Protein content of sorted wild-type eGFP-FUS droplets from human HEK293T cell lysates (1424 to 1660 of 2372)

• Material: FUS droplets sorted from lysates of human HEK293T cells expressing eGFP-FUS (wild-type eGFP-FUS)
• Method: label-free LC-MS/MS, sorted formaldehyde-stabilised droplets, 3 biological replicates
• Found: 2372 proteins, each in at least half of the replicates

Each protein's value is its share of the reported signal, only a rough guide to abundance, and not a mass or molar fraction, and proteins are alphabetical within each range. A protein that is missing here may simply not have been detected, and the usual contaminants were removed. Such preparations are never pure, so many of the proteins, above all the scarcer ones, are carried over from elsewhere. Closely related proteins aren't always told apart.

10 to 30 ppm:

| Gene name | Protein id | Protein name | Annotated in |
| --- | --- | --- | --- |
| AASS | Q9UDR5 | Alpha-aminoadipic semialdehyde synthase, mitochondrial | mitochondrion |
| ABHD10 | Q9NUJ1 | Palmitoyl-protein thioesterase ABHD10, mitochondrial | mitochondrion |
| ACAA1 | P09110 | 3-ketoacyl-CoA thiolase, peroxisomal | peroxisome |
| ACOT1 | Q86TX2 | Acyl-coenzyme A thioesterase 1 | cytoplasm and cytosol |
| ADNP | Q9H2P0 | Activity-dependent neuroprotector homeobox protein | nucleus and chromosome |
| AFG2A | Q8NB90 | ATPase family gene 2 protein homolog A | cytoplasm and mitochondrion |
| AK1 | P00568 | Adenylate kinase isoenzyme 1 | cytoplasm |
| ALDH2 | P05091 | Aldehyde dehydrogenase, mitochondrial | mitochondrion |
| AP1M1 | Q9BXS5 | AP-1 complex subunit mu-1 | Golgi and cytoplasmic vesicle |
| AP3M1 | Q9Y2T2 | AP-3 complex subunit mu-1 | Golgi and cytoplasmic vesicle membrane |
| ARG1 | P05089 | Arginase-1 | cytoplasm and cytoplasmic granule |
| ARL8B | Q9NVJ2 | ADP-ribosylation factor-like protein 8B | late endosome membrane and lysosome |
| ASPH | Q12797 | Aspartyl/asparaginyl beta-hydroxylase | endoplasmic reticulum and sarcoplasmic reticulum membrane |
| ATAD1 | Q8NBU5 | Outer mitochondrial transmembrane helix translocase | mitochondrion and peroxisome |
| ATG3 | Q9NT62 | Ubiquitin-like-conjugating enzyme ATG3 | cytoplasm |
| ATP6AP2 | O75787 | Renin receptor | endoplasmic reticulum and lysosome |
| ATP6V0D1 | P61421 | V-type proton ATPase subunit d 1 | membrane and lysosome |
| ATP6V1H | Q9UI12 | V-type proton ATPase subunit H | cytoplasmic vesicle and clathrin-coated vesicle membrane |
| ATR | Q13535 | Serine/threonine-protein kinase ATR | nucleus and chromosome |
| BCOR | Q6W2J9 | BCL-6 corepressor | nucleus |
| BROX | Q5VW32 | BRO1 domain-containing protein BROX | nucleus |
| CADM1 | Q9BY67 | Cell adhesion molecule 1 | cell membrane and synapse |
| CAMK1 | Q14012 | Calcium/calmodulin-dependent protein kinase type 1 | cytoplasm and nucleus |
| CAMK2G | Q13555 | Calcium/calmodulin-dependent protein kinase type II subunit gamma | sarcoplasmic reticulum membrane |
| CAPN2 | P17655 | Calpain-2 catalytic subunit | cytoplasm and cell membrane |
| CAPZA2 | P47755 | F-actin-capping protein subunit alpha-2 |  |
| CARS1 | P49589 | Cysteine--tRNA ligase, cytoplasmic | cytoplasm |
| CCDC158 | Q5M9N0 | Coiled-coil domain-containing protein 158 |  |
| CCDC51 | Q96ER9 | Mitochondrial potassium channel | mitochondrion |
| CCDC88A | Q3V6T2 | Girdin | cell membrane and cytoplasm |
| CD47 | Q08722 | Leukocyte surface antigen CD47 | cell membrane |
| CDK5RAP3 | Q96JB5 | CDK5 regulatory subunit-associated protein 3 | endoplasmic reticulum and cytoplasm |
| CENPV | Q7Z7K6 | Centromere protein V | chromosome and centromere |
| CEP290 | O15078 | Centrosomal protein of 290 kDa | cytoplasm and cytoskeleton |
| CHCHD2/CHCHD2P9 | Q9Y6H1 | Coiled-coil-helix-coiled-coil-helix domain-containing protein 2 | nucleus and mitochondrion |
| CHD1L | Q86WJ1 | Chromodomain-helicase-DNA-binding protein 1-like | nucleus and chromosome |
| CHLSN | Q9BRJ6 | Protein cholesin | secreted |
| CISD2 | Q8N5K1 | CDGSH iron-sulfur domain-containing protein 2 | endoplasmic reticulum and mitochondrion |
| CLTCL1 | P53675 | Clathrin heavy chain 2 | cytoplasmic vesicle membrane and membrane |
| CNN3 | Q15417 | Calponin-3 |  |
| COIL | P38432 | Coilin | nucleus and cajal body |
| COPS7A | Q9UBW8 | COP9 signalosome complex subunit 7a | cytoplasm and nucleus |
| COPS8 | Q99627 | COP9 signalosome complex subunit 8 | cytoplasm and nucleus |
| CPT2 | P23786 | Carnitine O-palmitoyltransferase 2, mitochondrial | mitochondrion |
| CSTF1 | Q05048 | Cleavage stimulation factor subunit 1 | nucleus |
| CTPS2 | Q9NRF8 | CTP synthase 2 |  |
| CTR9 | Q6PD62 | RNA polymerase-associated protein CTR9 homolog | nucleus |
| CUL5 | Q93034 | Cullin-5 | nucleus |
| DCAKD | Q8WVC6 | Dephospho-CoA kinase domain-containing protein |  |
| DDX41 | Q9UJV9 | Probable ATP-dependent RNA helicase DDX41 | nucleus and cytoplasm |
| DEK | P35659 | Protein DEK | nucleus |
| DENR | O43583 | Density-regulated protein | cytoplasm |
| DLG1 | Q12959 | Disks large homolog 1 | cell membrane and basolateral cell membrane |
| DLST | P36957 | Dihydrolipoyllysine-residue succinyltransferase component of 2-oxoglutarate dehydrogenase complex, mitochondrial | mitochondrion and nucleus |
| DNAJA3 | Q96EY1 | DnaJ homolog subfamily A member 3, mitochondrial | mitochondrion and cytoplasm |
| DNAJB11 | Q9UBS4 | DnaJ homolog subfamily B member 11 | endoplasmic reticulum |
| EARS2 | Q5JPH6 | Nondiscriminating glutamyl-tRNA synthetase EARS2, mitochondrial | mitochondrion |
| EEF1A2 | Q05639 | Elongation factor 1-alpha 2 | endoplasmic reticulum |
| EIF2A | Q9BY44 | Eukaryotic translation initiation factor 2A |  |
| EMC2 | Q15006 | ER membrane protein complex subunit 2 | endoplasmic reticulum |
| EP400 | Q96L91 | E1A-binding protein p400 | nucleus |
| ERH | P84090 | Enhancer of rudimentary homolog | nucleus |
| EXOC4 | Q96A65 | Exocyst complex component 4 | midbody and midbody ring |
| EXOC5 | O00471 | Exocyst complex component 5 | cytoplasm and midbody |
| EXOSC2 | Q13868 | Exosome complex component RRP4 | cytoplasm and nucleus |
| EXOSC4 | Q9NPD3 | Exosome complex component RRP41 | cytoplasm and nucleus |
| EXOSC5 | Q9NQT4 | Exosome complex component RRP46 | nucleus and nucleolus |
| EXOSC8 | Q96B26 | Exosome complex component RRP43 | cytoplasm and nucleus |
| EXOSC9 | Q06265 | Exosome complex component RRP45 | cytoplasm and nucleus |
| FAM162A | Q96A26 | Protein FAM162A | mitochondrion |
| FXR2 | P51116 | RNA-binding protein FXR2 | cytoplasm and cytoplasmic ribonucleoprotein granule |
| G6PD | P11413 | Glucose-6-phosphate 1-dehydrogenase | cytoplasm and cytosol |
| GALK1 | P51570 | Galactokinase |  |
| GALNT2 | Q10471 | Polypeptide N-acetylgalactosaminyltransferase 2 | Golgi and secreted |
| GAPVD1 | Q14C86 | GTPase-activating protein and VPS9 domain-containing protein 1 | membrane and endosome |
| GATAD2A | Q86YP4 | Transcriptional repressor p66-alpha | nucleus and chromosome |
| GATD3 | P0DPI2 | Glutamine amidotransferase-like class 1 domain-containing protein 3, mitochondrial | mitochondrion |
| GOLGA2 | Q08379 | Golgin subfamily A member 2 | Golgi and endoplasmic reticulum |
| GOLT1B | Q9Y3E0 | Vesicle transport protein GOT1B | Golgi |
| GOT1 | P17174 | Aspartate aminotransferase, cytoplasmic | cytoplasm |
| GPKOW | Q92917 | G-patch domain and KOW motifs-containing protein | nucleus |
| GRHPR | Q9UBQ7 | Glyoxylate reductase/hydroxypyruvate reductase |  |
| GSS | P48637 | Glutathione synthetase |  |
| GSTO1 | P78417 | Glutathione S-transferase omega-1 | cytoplasm and cytosol |
| GTF3C2 | Q8WUA4 | General transcription factor 3C polypeptide 2 | nucleus |
| GTF3C5 | Q9Y5Q8 | General transcription factor 3C polypeptide 5 | nucleus |
| GTPBP1 | O00178 | GTP-binding protein 1 | cytoplasm |
| H2BC21/H2BC3/H2BC17/… | Q16778 | Histone H2B type 2-E | nucleus and chromosome |
| HCCS | P53701 | Holocytochrome c-type synthase | mitochondrion and membrane |
| HDHD5 | Q9BXW7 | Haloacid dehalogenase-like hydrolase domain-containing 5 |  |
| HIBCH | Q6NVY1 | 3-hydroxyisobutyryl-CoA hydrolase, mitochondrial | mitochondrion |
| HMOX1 | P09601 | Heme oxygenase 1 | endoplasmic reticulum |
| IDH3B | O43837 | Isocitrate dehydrogenase [NAD] subunit beta, mitochondrial | mitochondrion |
| IDH3G | P51553 | Isocitrate dehydrogenase [NAD] subunit gamma, mitochondrial | mitochondrion |
| IDI1 | Q13907 | Isopentenyl-diphosphate Delta-isomerase 1 | peroxisome |
| IGF2BP3 | O00425 | Insulin-like growth factor 2 mRNA-binding protein 3 | nucleus and cytoplasm |
| IQGAP3 | Q86VI3 | Ras GTPase-activating-like protein IQGAP3 |  |
| ITPA | Q9BY32 | Inosine triphosphate pyrophosphatase | cytoplasm |
| KDELR1 | P24390 | ER lumen protein-retaining receptor 1 | Golgi and cytoplasmic vesicle |
| LIG1 | P18858 | DNA ligase 1 | nucleus |
| LPCAT1 | Q8NF37 | Lysophosphatidylcholine acyltransferase 1 | endoplasmic reticulum and Golgi |
| LRBA | P50851 | Lipopolysaccharide-responsive and beige-like anchor protein | cell membrane and endoplasmic reticulum |
| LTN1 | O94822 | E3 ubiquitin-protein ligase listerin | cytoplasm and cytosol |
| LYPLA1 | O75608 | Acyl-protein thioesterase 1 | cytoplasm and cell membrane |
| MAP1B | P46821 | Microtubule-associated protein 1B | cytoplasm and cytoskeleton |
| MBNL1 | Q9NR56 | Muscleblind-like protein 1 | nucleus and cytoplasm |
| MED23 | Q9ULK4 | Mediator of RNA polymerase II transcription subunit 23 | nucleus |
| MGST3 | O14880 | Glutathione S-transferase 3, mitochondrial | mitochondrion |
| MLEC | Q14165 | Malectin | endoplasmic reticulum |
| MPDU1 | O75352 | Mannose-P-dolichol utilization defect 1 protein | membrane |
| MRPL19 | P49406 | Large ribosomal subunit protein bL19m | mitochondrion |
| MRPL21 | Q7Z2W9 | Large ribosomal subunit protein bL21m | mitochondrion |
| MRPS16 | Q9Y3D3 | Small ribosomal subunit protein bS16m | mitochondrion |
| MRPS23 | Q9Y3D9 | Small ribosomal subunit protein mS23 | mitochondrion |
| MRPS25 | P82663 | Small ribosomal subunit protein mS25 | mitochondrion |
| MRPS9 | P82933 | Small ribosomal subunit protein uS9m | mitochondrion |
| MT-ND1 | P03886 | NADH-ubiquinone oxidoreductase chain 1 | mitochondrion |
| MTA2 | O94776 | Metastasis-associated protein MTA2 | nucleus |
| MTR | Q99707 | Methionine synthase | cytoplasm |
| MTX1 | Q13505 | Metaxin-1 | membrane and mitochondrion |
| MYO1D | O94832 | Unconventional myosin-Id | cytoplasm and perikaryon |
| NAE1 | Q13564 | NEDD8-activating enzyme E1 regulatory subunit | cell membrane |
| NCLN | Q969V3 | BOS complex subunit NCLN | endoplasmic reticulum |
| NDUFA13 | Q9P0J0 | NADH dehydrogenase [ubiquinone] 1 alpha subcomplex subunit 13 | mitochondrion and nucleus |
| NDUFA5 | Q16718 | NADH dehydrogenase [ubiquinone] 1 alpha subcomplex subunit 5 | mitochondrion |
| NDUFA9 | Q16795 | NADH dehydrogenase [ubiquinone] 1 alpha subcomplex subunit 9, mitochondrial | mitochondrion |
| NDUFB11 | Q9NX14 | NADH dehydrogenase [ubiquinone] 1 beta subcomplex subunit 11, mitochondrial | mitochondrion |
| NDUFV1 | P49821 | NADH dehydrogenase [ubiquinone] flavoprotein 1, mitochondrial | mitochondrion |
| NEMF | O60524 | Ribosome quality control complex subunit NEMF | cytoplasm and cytosol |
| NOC4L | Q9BVI4 | Nucleolar complex protein 4 homolog | nucleus and nucleolus |
| NPLOC4 | Q8TAT6 | Nuclear protein localization protein 4 homolog | cytoplasm and cytosol |
| NRBP1 | Q9UHY1 | Nuclear receptor-binding protein | cytoplasm and cell cortex |
| NUBP2 | Q9Y5Y2 | Cytosolic Fe-S cluster assembly factor NUBP2 | nucleus and cytoplasm |
| NUDCD1 | Q96RS6 | NudC domain-containing protein 1 | cytoplasm and nucleus |
| NVL | O15381 | Nuclear valosin-containing protein-like | nucleus and nucleoplasm |
| OCRL | Q01968 | Inositol polyphosphate 5-phosphatase OCRL | cytoplasmic vesicle and phagosome membrane |
| OGT | O15294 | UDP-N-acetylglucosamine--peptide N-acetylglucosaminyltransferase 110 kDa subunit | nucleus and cytoplasm |
| ORC3 | Q9UBD5 | Origin recognition complex subunit 3 | nucleus and chromosome |
| OSGEP | Q9NPF4 | tRNA N6-adenosine threonylcarbamoyltransferase | cytoplasm and nucleus |
| PAPSS1 | O43252 | Bifunctional 3'-phosphoadenosine 5'-phosphosulfate synthase 1 |  |
| PARK7 | Q99497 | Parkinson disease protein 7 | cell membrane and cytoplasm |
| PBDC1 | Q9BVG4 | Protein PBDC1 |  |
| PCNT | O95613 | Pericentrin | cytoplasm and cytoskeleton |
| PCYT1A | P49585 | Choline-phosphate cytidylyltransferase A | cytoplasm and cytosol |
| PDLIM5 | Q96HC4 | PDZ and LIM domain protein 5 | postsynaptic density and presynapse |
| PGLS | O95336 | 6-phosphogluconolactonase | cytoplasm |
| PIGS | Q96S52 | GPI-anchor transamidase component PIGS | endoplasmic reticulum |
| PIK3C2A | O00443 | Phosphatidylinositol 4-phosphate 3-kinase C2 domain-containing subunit alpha | cell membrane and cytoplasmic vesicle |
| PLIN3 | O60664 | Perilipin-3 | lipid droplet and endosome membrane |
| POFUT1 | Q9H488 | GDP-fucose protein O-fucosyltransferase 1 | endoplasmic reticulum |
| POLDIP3 | Q9BY77 | Polymerase delta-interacting protein 3 | nucleus and cytoplasm |
| POLR2C | P19387 | DNA-directed RNA polymerase II subunit RPB3 | nucleus |
| PPA2 | Q9H2U2 | Inorganic pyrophosphatase 2, mitochondrial | mitochondrion |
| PPIH | O43447 | Peptidyl-prolyl cis-trans isomerase H | nucleus and cytoplasm |
| PPM1F | P49593 | Protein phosphatase 1F |  |
| PPP1R10 | Q96QC0 | Serine/threonine-protein phosphatase 1 regulatory subunit 10 | nucleus and chromosome |
| PPP1R12C | Q9BZL4 | Protein phosphatase 1 regulatory subunit 12C | cytoplasm and cytoskeleton |
| PPP1R8 | Q12972 | Nuclear inhibitor of protein phosphatase 1 | nucleus and cytoplasm |
| PPP4R3A | Q6IN85 | Serine/threonine-protein phosphatase 4 regulatory subunit 3A | cytoplasm and cytoskeleton |
| PPP6R3 | Q5H9R7 | Serine/threonine-protein phosphatase 6 regulatory subunit 3 | cytoplasm and nucleus |
| PRDX5 | P30044 | Peroxiredoxin-5, mitochondrial | mitochondrion and cytoplasm |
| PREB | Q9HCU5 | Guanine nucleotide-exchange factor SEC12 | endoplasmic reticulum and nucleus |
| PRMT3 | O60678 | Protein arginine N-methyltransferase 3 | cytoplasm and cytosol |
| PRPF3 | O43395 | U4/U6 small nuclear ribonucleoprotein Prp3 | nucleus |
| PRRC2B | Q5JSZ5 | Protein PRRC2B |  |
| PSIP1 | O75475 | PC4 and SFRS1-interacting protein | nucleus |
| PSMB1 | P20618 | Proteasome subunit beta type-1 | cytoplasm and nucleus |
| PSMB3 | P49720 | Proteasome subunit beta type-3 | cytoplasm and nucleus |
| PSMB4 | P28070 | Proteasome subunit beta type-4 | cytoplasm and nucleus |
| PSMD10 | O75832 | 26S proteasome non-ATPase regulatory subunit 10 | cytoplasm and nucleus |
| PSME1 | Q06323 | Proteasome activator complex subunit 1 |  |
| PWP1 | Q13610 | Periodic tryptophan protein 1 homolog | nucleus and nucleolus |
| QTRT2 | Q9H974 | Queuine tRNA-ribosyltransferase accessory subunit 2 | cytoplasm and mitochondrion |
| RAB21 | Q9UL25 | Ras-related protein Rab-21 | endoplasmic reticulum and Golgi |
| RAB35 | Q15286 | Ras-related protein Rab-35 | cell membrane and membrane |
| RAB5A | P20339 | Ras-related protein Rab-5A | cell membrane and early endosome membrane |
| RAB8A | P61006 | Ras-related protein Rab-8A | cell membrane and Golgi |
| RAPGEF1 | Q13905 | Rap guanine nucleotide exchange factor 1 | early endosome |
| RBM22 | Q9NW64 | Pre-mRNA-splicing factor RBM22 | nucleus and cytoplasm |
| RBM8A | Q9Y5S9 | RNA-binding protein 8A | nucleus and cytoplasm |
| RER1 | O15258 | Protein RER1 | Golgi |
| RFC1 | P35251 | Replication factor C subunit 1 | nucleus |
| RIC8A | Q9NPQ8 | Chaperone Ric-8A | cytoplasm and cell cortex |
| RNF114 | Q9Y508 | E3 ubiquitin-protein ligase RNF114 | cytoplasm and nucleus |
| RNF123 | Q5XPI4 | E3 ubiquitin-protein ligase RNF123 | cytoplasm |
| RNF126 | Q9BV68 | E3 ubiquitin-protein ligase RNF126 | cytoplasm and nucleus |
| RNPS1 | Q15287 | RNA-binding protein with serine-rich domain 1 | nucleus and cytoplasm |
| ROCK2 | O75116 | Rho-associated protein kinase 2 | cytoplasm and cell membrane |
| RPF2 | Q9H7B2 | Ribosome production factor 2 homolog | nucleus and nucleolus |
| RPS6KA3 | P51812 | Ribosomal protein S6 kinase alpha-3 | nucleus and cytoplasm |
| RPTOR | Q8N122 | Regulatory-associated protein of mTOR | lysosome and cytoplasm |
| RRP1 | P56182 | Ribosomal RNA processing protein 1 homolog A | nucleus and nucleolus |
| RRS1 | Q15050 | Ribosome biogenesis regulatory protein homolog | nucleus and nucleolus |
| SAMHD1 | Q9Y3Z3 | Deoxynucleoside triphosphate triphosphohydrolase SAMHD1 | nucleus and chromosome |
| SCARB2 | Q14108 | Lysosome membrane protein 2 | lysosome |
| SCRIB | Q14160 | Protein scribble homolog | cell membrane and cell junction |
| SDR39U1 | Q9NRG7 | Epimerase family protein SDR39U1 |  |
| SEC24A | O95486 | Protein transport protein Sec24A | cytoplasmic vesicle and copii-coated vesicle membrane |
| SEC61B | P60468 | Protein transport protein Sec61 subunit beta | endoplasmic reticulum |
| SEL1L | Q9UBV2 | Protein sel-1 homolog 1 | endoplasmic reticulum |
| SEPHS1 | P49903 | Selenide, water dikinase 1 | cell membrane and nucleus |
| SF3B6 | Q9Y3B4 | Splicing factor 3B subunit 6 | nucleus |
| SKIC2 | Q15477 | Superkiller complex protein 2 | nucleus and cytoplasm |
| SKIC3 | Q6PGP7 | Superkiller complex protein 3 | cytoplasm and nucleus |
| SLC25A22 | Q9H936 | Mitochondrial glutamate carrier 1 | mitochondrion |
| SLC7A5 | Q01650 | Large neutral amino acids transporter small subunit 1 | apical cell membrane and cell membrane |
| SMG1 | Q96Q15 | Serine/threonine-protein kinase SMG1 | nucleus and cytoplasm |
| SMS | P52788 | Spermine synthase |  |
| SNX6 | Q9UNH7 | Sorting nexin-6 | early endosome and early endosome membrane |
| SOAT1 | P35610 | Sterol O-acyltransferase 1 | endoplasmic reticulum |
| SRI | P30626 | Sorcin | cytoplasm and sarcoplasmic reticulum membrane |
| SRRM1 | Q8IYB3 | Serine/arginine repetitive matrix protein 1 | nucleus |
| SSBP3 | Q9BWW4 | Single-stranded DNA-binding protein 3 | nucleus |
| SUCLG2 | Q96I99 | Succinate--CoA ligase [GDP-forming] subunit beta, mitochondrial | mitochondrion |
| TBL2 | Q9Y4P3 | Transducin beta-like protein 2 |  |
| TEX10 | Q9NXF1 | Testis-expressed protein 10 | nucleus and nucleoplasm |
| TFAM | Q00059 | Transcription factor A, mitochondrial | mitochondrion |
| TICAM2/TMED7 | Q86XR7 | TIR domain-containing adapter molecule 2 | cytoplasm and Golgi |
| TIMM23/TIMM23B | O14925 | Mitochondrial import inner membrane translocase subunit Tim23 | mitochondrion |
| TJP1 | Q07157 | Tight junction protein 1 | cell membrane and cell junction |
| TMCO1 | Q9UM00 | Calcium load-activated calcium channel | endoplasmic reticulum and Golgi |
| TMEM165 | Q9HC07 | Putative divalent cation/proton antiporter TMEM165 | Golgi |
| TMEM205 | Q6UW68 | Transmembrane protein 205 | membrane |
| TMX2 | Q9Y320 | Thioredoxin-related transmembrane protein 2 | endoplasmic reticulum and mitochondrion |
| TPP2 | P29144 | Tripeptidyl-peptidase 2 | cytoplasm and nucleus |
| TSFM | P43897 | Elongation factor Ts, mitochondrial | mitochondrion |
| TUBB2A | Q13885 | Tubulin beta-2A chain | cytoplasm and cytoskeleton |
| TXNDC17 | Q9BRA2 | Thioredoxin domain-containing protein 17 | cytoplasm |
| UBE4A | Q14139 | Ubiquitin conjugation factor E4 A | cytoplasm |
| UCHL3 | P15374 | Ubiquitin carboxyl-terminal hydrolase isozyme L3 | cytoplasm |
| UFD1 | Q92890 | Ubiquitin recognition factor in ER-associated degradation protein 1 | nucleus and cytoplasm |
| UQCRQ | O14949 | Cytochrome b-c1 complex subunit 8 | mitochondrion |
| VRK1 | Q99986 | Serine/threonine-protein kinase VRK1 | nucleus and cytoplasm |
| WASHC5 | Q12768 | WASH complex subunit 5 | cytoplasm and cytosol |
| WDR33 | Q9C0J8 | pre-mRNA 3' end processing protein WDR33 | nucleus |
| ZC3HAV1 | Q7Z2W4 | Zinc finger CCCH-type antiviral protein 1 | cytoplasm and nucleus |
| ZNF207 | O43670 | BUB3-interacting and GLEBS motif-containing protein ZNF207 | nucleus and chromosome |